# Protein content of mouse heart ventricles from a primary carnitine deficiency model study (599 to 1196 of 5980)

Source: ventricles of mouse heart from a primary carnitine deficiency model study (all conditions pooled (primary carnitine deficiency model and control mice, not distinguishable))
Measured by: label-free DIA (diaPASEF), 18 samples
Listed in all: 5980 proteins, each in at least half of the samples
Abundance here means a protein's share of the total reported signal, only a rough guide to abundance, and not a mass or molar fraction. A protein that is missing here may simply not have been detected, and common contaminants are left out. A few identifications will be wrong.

| symbol | amount (ppm) | detected in |
| --- | --- | --- |
| Rtn3 | 230 | 18/18 |
| Rpl8 | 230 | 18/18 |
| Pygl | 230 | 18/18 |
| Pura | 230 | 18/18 |
| Pgls | 230 | 18/18 |
| H1-0 | 230 | 18/18 |
| Ndufaf4 | 230 | 18/18 |
| Cmbl | 230 | 18/18 |
| Eef1b | 230 | 18/18 |
| Eno2 | 230 | 18/18 |
| Pc | 230 | 18/18 |
| Pdk4 | 230 | 18/18 |
| Tmem109 | 230 | 18/18 |
| Psap | 230 | 18/18 |
| Bckdhb | 230 | 18/18 |
| Mpv17 | 230 | 18/18 |
| Ap2s1 | 230 | 18/18 |
| Ube2l3 | 230 | 18/18 |
| Cav3 | 230 | 18/18 |
| Igkc | 230 | 18/18 |
| Snta1 | 230 | 18/18 |
| Ghitm | 230 | 18/18 |
| Tomm40 | 230 | 18/18 |
| Ola1 | 220 | 18/18 |
| Rpl18 | 220 | 18/18 |
| Eif4a2 | 220 | 18/18 |
| Ywhah | 220 | 18/18 |
| Ahcy | 220 | 18/18 |
| Stom | 220 | 18/18 |
| Ppib | 220 | 18/18 |
| Rsu1 | 220 | 18/18 |
| Mfap5 | 220 | 18/18 |
| Taldo1 | 220 | 18/18 |
| Apip | 220 | 18/18 |
| Ddx5 | 220 | 18/18 |
| Eloc | 220 | 18/18 |
| Art3 | 220 | 18/18 |
| Hmgcl | 220 | 18/18 |
| Plpbp | 220 | 18/18 |
| Psma1 | 220 | 18/18 |
| Flna | 220 | 18/18 |
| Rps12 | 220 | 18/18 |
| Pabpc4 | 220 | 18/18 |
| Arf5 | 220 | 18/18 |
| Actn1 | 220 | 18/18 |
| Gng5 | 220 | 18/18 |
| Tsfm | 220 | 18/18 |
| Lap3 | 220 | 18/18 |
| Mapk1 | 220 | 18/18 |
| Ctnna1 | 220 | 18/18 |
| Hsp90aa1 | 220 | 18/18 |
| Rps2 | 220 | 18/18 |
| Dnpep | 220 | 18/18 |
| Pmpca | 220 | 18/18 |
| Psmb6 | 220 | 18/18 |
| Fkbp3 | 220 | 18/18 |
| Fitm1 | 220 | 18/18 |
| Ethe1 | 220 | 18/18 |
| Sar1b | 210 | 18/18 |
| Synpo2 | 210 | 18/18 |
| Tcap | 210 | 18/18 |
| Ptma | 210 | 18/18 |
| Glod4 | 210 | 18/18 |
| Rack1 | 210 | 18/18 |
| Rps17 | 210 | 18/18 |
| Endog | 210 | 18/18 |
| Mug1 | 210 | 18/18 |
| Tpm2 | 210 | 18/18 |
| Txnrd2 | 210 | 18/18 |
| Tcp1 | 210 | 18/18 |
| Gstz1 | 210 | 18/18 |
| Sugt1 | 210 | 18/18 |
| Sqor | 210 | 18/18 |
| Col15a1 | 210 | 18/18 |
| Ppp1cb | 210 | 18/18 |
| Ces1c | 210 | 18/18 |
| Nt5c3a | 210 | 18/18 |
| Rab1a | 210 | 18/18 |
| Gys1 | 210 | 18/18 |
| Rpsa | 210 | 18/18 |
| Rpl22 | 200 | 18/18 |
| Mtch1 | 200 | 18/18 |
| L2hgdh | 200 | 18/18 |
| Psmb4 | 200 | 18/18 |
| Hmgn2 | 200 | 18/18 |
| Rpl7a | 200 | 18/18 |
| Dpysl2 | 200 | 18/18 |
| Acox1 | 200 | 18/18 |
| Pcbp2 | 200 | 18/18 |
| Echdc2 | 200 | 18/18 |
| Arl6ip5 | 200 | 18/18 |
| Hdgf | 200 | 18/18 |
| Mt-Cyb | 200 | 18/18 |
| Isoc2a | 200 | 18/18 |
| Slc4a1 | 200 | 18/18 |
| Mrpl23 | 200 | 18/18 |
| Tango2 | 200 | 18/18 |
| Vapb | 200 | 18/18 |
| Ddx39b | 200 | 18/18 |
| Adsl | 200 | 18/18 |
| Txndc17 | 200 | 18/18 |
| Fus | 200 | 18/18 |
| Nqo1 | 200 | 18/18 |
| Glrx3 | 200 | 18/18 |
| Actr1a | 200 | 18/18 |
| Rpl15 | 200 | 18/18 |
| Psma7 | 200 | 18/18 |
| Myh9 | 200 | 18/18 |
| Lmnb1 | 200 | 18/18 |
| Ptpn18 | 200 | 18/18 |
| Itgb1 | 200 | 18/18 |
| Ctsb | 200 | 18/18 |
| Fech | 200 | 18/18 |
| Gart | 190 | 18/18 |
| Cmc1 | 190 | 18/18 |
| Prelp | 190 | 18/18 |
| Popdc1 | 190 | 18/18 |
| Psmd6 | 190 | 18/18 |
| Sh3bgr | 190 | 18/18 |
| Yes1 | 190 | 18/18 |
| Azgp1 | 190 | 18/18 |
| Nfu1 | 190 | 18/18 |
| Rpl18a | 190 | 18/18 |
| Chchd2 | 190 | 18/18 |
| Cyb5a | 190 | 18/18 |
| Ogn | 190 | 18/18 |
| Abhd11 | 190 | 18/18 |
| Bri3bp | 190 | 18/18 |
| Hnrnpl | 190 | 18/18 |
| Rplp0 | 190 | 18/18 |
| Htra2 | 190 | 18/18 |
| Fgg | 190 | 18/18 |
| Tmed10 | 190 | 18/18 |
| Psma4 | 190 | 18/18 |
| Psmc2 | 190 | 18/18 |
| Actr2 | 190 | 18/18 |
| S100a6 | 190 | 18/18 |
| Cisd3 | 190 | 18/18 |
| Fkbp4 | 190 | 18/18 |
| Tln2 | 190 | 18/18 |
| Ndufaf2 | 190 | 18/18 |
| Rpl10 | 190 | 18/18 |
| Myh11 | 190 | 18/18 |
| Trdn | 190 | 18/18 |
| Rtn4ip1 | 190 | 18/18 |
| Psmb2 | 190 | 18/18 |
| Cuta | 190 | 18/18 |
| Abcb10 | 180 | 18/18 |
| Cyb5b | 180 | 18/18 |
| Idh1 | 180 | 18/18 |
| Sri | 180 | 18/18 |
| Tubb5 | 180 | 18/18 |
| Cct4 | 180 | 18/18 |
| Kank2 | 180 | 18/18 |
| Mmab | 180 | 18/18 |
| Cltb | 180 | 18/18 |
| Dars1 | 180 | 18/18 |
| Pacsin2 | 180 | 18/18 |
| Vps35 | 180 | 18/18 |
| Actn4 | 180 | 18/18 |
| Psme1 | 180 | 18/18 |
| Mtnd5 | 180 | 18/18 |
| Fabp5 | 180 | 18/18 |
| Usp5 | 180 | 18/18 |
| Nap1l4 | 180 | 18/18 |
| Tln1 | 180 | 18/18 |
| Sspn | 180 | 18/18 |
| Smpx | 180 | 18/18 |
| Dsg2 | 180 | 18/18 |
| Anp32a | 180 | 18/18 |
| Cct3 | 180 | 18/18 |
| Pdk1 | 180 | 18/18 |
| Slmap | 180 | 18/18 |
| Pdlim1 | 180 | 18/18 |
| Shmt2 | 180 | 18/18 |
| Anxa3 | 180 | 18/18 |
| Fermt2 | 180 | 18/18 |
| Atad3a | 180 | 18/18 |
| Rpl13 | 180 | 18/18 |
| Asrgl1 | 180 | 18/18 |
| Txnl1 | 180 | 18/18 |
| Rps16 | 180 | 18/18 |
| Hsd17b4 | 180 | 18/18 |
| Cox17 | 180 | 18/18 |
| Rps6 | 180 | 18/18 |
| Srsf3 | 180 | 18/18 |
| Arpc2 | 180 | 18/18 |
| Surf4 | 170 | 18/18 |
| Slc8a1 | 170 | 18/18 |
| Rpl7 | 170 | 18/18 |
| Cct7 | 170 | 18/18 |
| Pmm2 | 170 | 18/18 |
| Impa1 | 170 | 18/18 |
| Myo1c | 170 | 18/18 |
| Ighg1 | 170 | 18/18 |
| Tomm5 | 170 | 18/18 |
| Ptgr3 | 170 | 18/18 |
| Psmc1 | 170 | 18/18 |
| Pgp | 170 | 18/18 |
| Dync1i2 | 170 | 18/18 |
| Ddb1 | 170 | 18/18 |
| Diablo | 170 | 18/18 |
| Npepps | 170 | 18/18 |
| Acp1 | 170 | 18/18 |
| Hnrnpc | 170 | 18/18 |
| Ncl | 170 | 18/18 |
| Tmem38a | 170 | 18/18 |
| mt-Nd2 | 170 | 18/18 |
| Nqo2 | 170 | 18/18 |
| Rpl26 | 170 | 18/18 |
| Suox | 170 | 18/18 |
| Tns1 | 170 | 18/18 |
| Rpl19 | 170 | 18/18 |
| Afg1l | 170 | 18/18 |
| Fam210a | 170 | 18/18 |
| Agpat3 | 170 | 18/18 |
| Rps15 | 160 | 18/18 |
| Cand2 | 160 | 18/18 |
| Rps13 | 160 | 18/18 |
| Ank1 | 160 | 18/18 |
| Fth1 | 160 | 18/18 |
| Mapt | 160 | 18/18 |
| Ighv1-18 | 160 | 18/18 |
| Synpo2l | 160 | 18/18 |
| Smim20 | 160 | 18/18 |
| Rpl4 | 160 | 18/18 |
| Fbln5 | 160 | 18/18 |
| Srsf1 | 160 | 18/18 |
| Syncrip | 160 | 18/18 |
| Dynlrb1 | 160 | 18/18 |
| Rpl23a | 160 | 18/18 |
| Rab5b | 160 | 18/18 |
| Fahd1 | 160 | 18/18 |
| Psmc3 | 160 | 18/18 |
| Psmd7 | 160 | 18/18 |
| Timm44 | 160 | 18/18 |
| Ralb | 160 | 18/18 |
| Adss1 | 160 | 18/18 |
| Gpd1l | 160 | 18/18 |
| Cdc37 | 160 | 18/18 |
| Rars1 | 160 | 18/18 |
| Slc25a22 | 160 | 18/18 |
| Nudt8 | 160 | 18/18 |
| Camk2d | 160 | 18/18 |
| Fhl1 | 160 | 18/18 |
| Rps26 | 160 | 18/18 |
| Ppp2cb | 160 | 18/18 |
| Macroh2a1 | 160 | 18/18 |
| Tuba1a | 160 | 18/18 |
| Rab2a | 150 | 18/18 |
| Pafah1b1 | 150 | 18/18 |
| Lims1 | 150 | 18/18 |
| Me1 | 150 | 18/18 |
| Hdhd2 | 150 | 18/18 |
| Rpl30 | 150 | 18/18 |
| Rtcb | 150 | 18/18 |
| Psmb1 | 150 | 18/18 |
| Cct6a | 150 | 18/18 |
| Tecr | 150 | 18/18 |
| Naxd | 150 | 18/18 |
| Rpl14 | 150 | 18/18 |
| Isoc1 | 150 | 18/18 |
| Cdc42 | 150 | 18/18 |
| Rpl27 | 150 | 18/18 |
| Tmem143 | 150 | 18/18 |
| Timm9 | 150 | 18/18 |
| Nfs1 | 150 | 18/18 |
| Col6a6 | 150 | 18/18 |
| Hspa4 | 150 | 18/18 |
| Rpl35 | 150 | 18/18 |
| Sacm1l | 150 | 18/18 |
| Tomm22 | 150 | 18/18 |
| Myl12b | 150 | 18/18 |
| Pcbp1 | 150 | 18/18 |
| Dync1h1 | 150 | 18/18 |
| Arpc1a | 150 | 18/18 |
| Uchl3 | 150 | 18/18 |
| Fxn | 150 | 18/18 |
| Cenpv | 150 | 18/18 |
| Mrrf | 150 | 18/18 |
| Actr3 | 150 | 18/18 |
| Hnrnpm | 150 | 18/18 |
| Timm8a1 | 150 | 18/18 |
| Eprs1 | 150 | 18/18 |
| Uqcc2 | 150 | 18/18 |
| Higd1a | 150 | 18/18 |
| Comt | 150 | 18/18 |
| Ywhaq | 150 | 18/18 |
| Nexn | 150 | 18/18 |
| Rpl29 | 150 | 18/18 |
| Ppp1r12b | 150 | 18/18 |
| Elob | 150 | 18/18 |
| Lamp1 | 140 | 18/18 |
| Sgcg | 140 | 18/18 |
| Apoh | 140 | 18/18 |
| Ptprf | 140 | 18/18 |
| Rps27 | 140 | 18/18 |
| Rras | 140 | 18/18 |
| Fdx1 | 140 | 18/18 |
| Trim54 | 140 | 18/18 |
| Gdi1 | 140 | 18/18 |
| Rad23b | 140 | 18/18 |
| Aldh1a1 | 140 | 18/18 |
| Ctbp1 | 140 | 18/18 |
| Ilk | 140 | 18/18 |
| Rab7a | 140 | 18/18 |
| Txlnb | 140 | 18/18 |
| Chchd7 | 140 | 18/18 |
| Prkar1a | 140 | 18/18 |
| Ddx3x | 140 | 18/18 |
| Rufy1 | 140 | 18/18 |
| Ptgr2 | 140 | 18/18 |
| Plg | 140 | 18/18 |
| Sec31b | 140 | 18/18 |
| Ube2m | 140 | 18/18 |
| Apoa4 | 140 | 18/18 |
| Tmsb4x | 140 | 18/18 |
| Hnrnpab | 140 | 18/18 |
| Igkv12-38 | 140 | 17/18 |
| Anxa11 | 140 | 18/18 |
| Gk | 140 | 18/18 |
| Slc12a7 | 140 | 18/18 |
| Cluh | 140 | 18/18 |
| Vamp3 | 140 | 18/18 |
| Rpl28 | 140 | 18/18 |
| Timmdc1 | 140 | 18/18 |
| Cmpk1 | 140 | 18/18 |
| Abcb9 | 140 | 18/18 |
| Abcb7 | 140 | 18/18 |
| Slc25a42 | 140 | 18/18 |
| Fgf1 | 140 | 18/18 |
| Arpc4 | 140 | 18/18 |
| Sf3a1 | 140 | 18/18 |
| Atp4a | 140 | 18/18 |
| Gnas | 140 | 18/18 |
| Clpp | 140 | 18/18 |
| Cavin4 | 140 | 18/18 |
| Serpinc1 | 140 | 18/18 |
| Rpl13a | 140 | 18/18 |
| Mtres1 | 130 | 18/18 |
| Akr1a1 | 130 | 18/18 |
| St13 | 130 | 18/18 |
| Gbe1 | 130 | 18/18 |
| Eif1ax | 130 | 18/18 |
| Gpt | 130 | 18/18 |
| Psmc5 | 130 | 18/18 |
| Cox7a2l | 130 | 18/18 |
| Wars1 | 130 | 18/18 |
| Lnpep | 130 | 18/18 |
| Snrpd2 | 130 | 18/18 |
| Hspa12b | 130 | 18/18 |
| Rpl11 | 130 | 18/18 |
| Pam16 | 130 | 18/18 |
| Hspb2 | 130 | 18/18 |
| Bcam | 130 | 18/18 |
| Rbpms | 130 | 18/18 |
| Armc1 | 130 | 18/18 |
| Speg | 130 | 18/18 |
| Oxa1l | 130 | 18/18 |
| Acyp1 | 130 | 18/18 |
| Palld | 130 | 18/18 |
| Mvb12b | 130 | 17/18 |
| Capns1 | 130 | 18/18 |
| Xdh | 130 | 18/18 |
| Adprh | 130 | 18/18 |
| Sh3bgrl3 | 130 | 18/18 |
| Rps19 | 130 | 18/18 |
| Mmaa | 130 | 18/18 |
| Ptges3 | 130 | 18/18 |
| Glul | 130 | 18/18 |
| Gm56451 | 130 | 18/18 |
| Apoe | 130 | 18/18 |
| Hnrnpa1 | 130 | 18/18 |
| Abracl | 130 | 18/18 |
| Vwa5a | 130 | 18/18 |
| Sh3kbp1 | 130 | 18/18 |
| Perm1 | 130 | 18/18 |
| Lman2 | 130 | 18/18 |
| Aamdc | 130 | 18/18 |
| Fau | 130 | 18/18 |
| Pmpcb | 130 | 18/18 |
| Rpl36 | 130 | 18/18 |
| Vps26a | 130 | 18/18 |
| Mix23 | 130 | 18/18 |
| Unc45b | 130 | 18/18 |
| Rps29 | 130 | 18/18 |
| Anxa7 | 130 | 18/18 |
| Cp | 130 | 18/18 |
| Mtarc2 | 130 | 18/18 |
| Myot | 130 | 18/18 |
| Fn1 | 120 | 18/18 |
| Dpt | 120 | 18/18 |
| Cfd | 120 | 18/18 |
| Psma6 | 120 | 18/18 |
| Rpn1 | 120 | 18/18 |
| Snrpg | 120 | 18/18 |
| Ptpn11 | 120 | 18/18 |
| Lmod2 | 120 | 18/18 |
| Tst | 120 | 18/18 |
| Pnpt1 | 120 | 18/18 |
| Rpl6 | 120 | 18/18 |
| Rpl21 | 120 | 18/18 |
| Bpnt1 | 120 | 18/18 |
| Sh3bgrl | 120 | 18/18 |
| Bzw2 | 120 | 18/18 |
| Cpox | 120 | 18/18 |
| Hyou1 | 120 | 18/18 |
| Spryd4 | 120 | 18/18 |
| Adhfe1 | 120 | 18/18 |
| Bcap31 | 120 | 18/18 |
| Lta4h | 120 | 18/18 |
| Serpina1e | 120 | 18/18 |
| Pgam1 | 120 | 18/18 |
| Mecr | 120 | 18/18 |
| Pls3 | 120 | 18/18 |
| Rdx | 120 | 18/18 |
| Rhoa | 120 | 18/18 |
| RTRAF | 120 | 18/18 |
| Wdfy3 | 120 | 18/18 |
| Rpl17 | 120 | 18/18 |
| Galm | 120 | 18/18 |
| Isca2 | 120 | 18/18 |
| Rhot1 | 120 | 18/18 |
| Rpl32 | 120 | 18/18 |
| Srsf2 | 120 | 18/18 |
| Xirp1 | 120 | 18/18 |
| B2m | 120 | 18/18 |
| Pacsin3 | 120 | 18/18 |
| Lama4 | 120 | 18/18 |
| Mrpl50 | 120 | 18/18 |
| Crk | 120 | 18/18 |
| Nudt7 | 120 | 18/18 |
| Psmb5 | 120 | 18/18 |
| Psmd11 | 120 | 18/18 |
| Psmd1 | 120 | 18/18 |
| Mfap2 | 120 | 18/18 |
| Ddost | 120 | 18/18 |
| Gstm5 | 120 | 18/18 |
| Tuba8 | 120 | 18/18 |
| Gc | 120 | 18/18 |
| Slc25a46 | 120 | 18/18 |
| Tmem160 | 120 | 18/18 |
| Arl8b | 120 | 18/18 |
| Cmc2 | 120 | 18/18 |
| Rpl9 | 120 | 18/18 |
| Pa2g4 | 110 | 18/18 |
| Ighm | 110 | 18/18 |
| Gna11 | 110 | 18/18 |
| Ctnna3 | 110 | 18/18 |
| Hagh | 110 | 18/18 |
| Nsfl1c | 110 | 18/18 |
| Rbbp4 | 110 | 18/18 |
| Prkag1 | 110 | 18/18 |
| Alad | 110 | 18/18 |
| Slc27a1 | 110 | 18/18 |
| Pafah1b2 | 110 | 18/18 |
| Kpnb1 | 110 | 18/18 |
| Cygb | 110 | 18/18 |
| Ppa1 | 110 | 18/18 |
| Serhl | 110 | 18/18 |
| Sfpq | 110 | 18/18 |
| Glrx5 | 110 | 18/18 |
| QNG1 | 110 | 18/18 |
| Prpf19 | 110 | 18/18 |
| Lzic | 110 | 18/18 |
| Lmnb2 | 110 | 18/18 |
| Psmd3 | 110 | 18/18 |
| Taco1 | 110 | 18/18 |
| Hnrnpd | 110 | 18/18 |
| Psmd8 | 110 | 18/18 |
| Coq10b | 110 | 18/18 |
| Cct2 | 110 | 18/18 |
| H1-5 | 110 | 18/18 |
| Tgfbi | 110 | 18/18 |
| Get3 | 110 | 18/18 |
| Ap2m1 | 110 | 18/18 |
| Tkt | 110 | 18/18 |
| Dpysl3 | 110 | 18/18 |
| Bgn | 110 | 18/18 |
| Itih1 | 110 | 18/18 |
| Tpm3 | 110 | 18/18 |
| Itga7 | 110 | 18/18 |
| Tmx1 | 110 | 18/18 |
| Cald1 | 110 | 18/18 |
| Palmd | 110 | 18/18 |
| Paics | 110 | 18/18 |
| Arpc3 | 110 | 18/18 |
| Sco1 | 110 | 18/18 |
| Serpinf2 | 110 | 18/18 |
| Flot1 | 110 | 18/18 |
| As3mt | 110 | 18/18 |
| Fis1 | 110 | 18/18 |
| Pithd1 | 110 | 18/18 |
| Clpb | 110 | 18/18 |
| Nudc | 110 | 18/18 |
| Rab6a | 110 | 18/18 |
| Lmo7 | 110 | 18/18 |
| Cbr1 | 110 | 18/18 |
| Acaa1a | 110 | 18/18 |
| Pfdn2 | 110 | 18/18 |
| Parvb | 110 | 18/18 |
| Acp6 | 110 | 18/18 |
| Nit1 | 110 | 18/18 |
| Synpo | 110 | 18/18 |
| Gnb1 | 110 | 18/18 |
| Hacd2 | 110 | 18/18 |
| Lclat1 | 110 | 18/18 |
| Rbmx | 110 | 18/18 |
| Psmd14 | 110 | 18/18 |
| Nono | 110 | 18/18 |
| Psmd13 | 110 | 18/18 |
| Ucp3 | 110 | 18/18 |
| Pitrm1 | 110 | 18/18 |
| Mrpl41 | 110 | 18/18 |
| Cap2 | 110 | 18/18 |
| Nudt6 | 110 | 18/18 |
| Oxsr1 | 110 | 18/18 |
| Map1lc3a | 110 | 18/18 |
| Mrpl14 | 110 | 18/18 |
| Tomm70 | 110 | 18/18 |
| Pabpc1 | 110 | 18/18 |
| Acot9 | 110 | 18/18 |
| Eif4a1 | 110 | 18/18 |
| Dhrs7c | 110 | 18/18 |
| Ctnnb1 | 100 | 18/18 |
| Clic4 | 100 | 18/18 |
| Cops4 | 100 | 18/18 |
| Tmem11 | 100 | 18/18 |
| Dguok | 100 | 18/18 |
| Coq4 | 100 | 18/18 |
| Smim26 | 100 | 18/18 |
| Ppm1a | 100 | 18/18 |
| Ptms | 100 | 18/18 |
| Igkv1-110 | 100 | 18/18 |
| Aars2 | 100 | 18/18 |
| Serbp1 | 100 | 18/18 |
| Yars2 | 100 | 18/18 |
| Ccdc93 | 100 | 18/18 |
| Ezr | 100 | 18/18 |
| Kif3a | 100 | 18/18 |
| Ahsa1 | 100 | 18/18 |
| Cndp2 | 100 | 18/18 |
| Myl1 | 100 | 18/18 |
| Mrps23 | 100 | 18/18 |
| Ank2 | 100 | 18/18 |
| Mtx1 | 100 | 18/18 |
| Ppp3ca | 100 | 18/18 |
| Nup85 | 100 | 18/18 |
| Ca1 | 100 | 18/18 |
| Nudt2 | 100 | 18/18 |
| Ddx1 | 100 | 18/18 |
| Rab18 | 100 | 18/18 |
| Acot7 | 100 | 18/18 |
| Rpl35a | 100 | 18/18 |
| Tardbp | 100 | 18/18 |
| Atic | 100 | 18/18 |
| Anxa4 | 100 | 18/18 |
| Iars1 | 100 | 18/18 |
| Cct5 | 100 | 18/18 |
| Cdipt | 100 | 18/18 |
| Actbl2 | 100 | 18/18 |
| Psmc4 | 100 | 18/18 |
| Eif3b | 100 | 18/18 |
| Agk | 100 | 18/18 |
| Fetub | 100 | 18/18 |
| Acsf2 | 100 | 18/18 |
| Eif2s1 | 100 | 18/18 |
| Sec61b | 100 | 18/18 |
| Psmd2 | 100 | 18/18 |
| Timm21 | 99 | 18/18 |
| Ptges2 | 99 | 18/18 |
| Qki | 99 | 18/18 |
| Tax1bp3 | 99 | 18/18 |
| Eml2 | 99 | 18/18 |
| Rbm24 | 99 | 18/18 |
| Opa3 | 99 | 18/18 |
| Nup93 | 99 | 18/18 |
| Ptcd3 | 99 | 18/18 |
| Mfn1 | 99 | 18/18 |
| Dctn2 | 99 | 18/18 |
| Eif4e | 98 | 18/18 |
| Txnrd1 | 98 | 18/18 |
| Capg | 98 | 18/18 |
| Tars3 | 98 | 18/18 |
| Coa7 | 98 | 18/18 |
| Tiprl | 98 | 18/18 |
| Kyat1 | 98 | 18/18 |
| Cables2 | 97 | 18/18 |
| Mrpl18 | 97 | 18/18 |
| Slc35a4 | 97 | 18/18 |
| Gpx1 | 97 | 18/18 |
| Ahnak2 | 97 | 18/18 |
| Tpm4 | 97 | 18/18 |
| Dnajc11 | 97 | 18/18 |
| Vat1 | 97 | 18/18 |
| Pitpna | 97 | 18/18 |
| Mterf2 | 97 | 18/18 |
| Tom1l2 | 96 | 18/18 |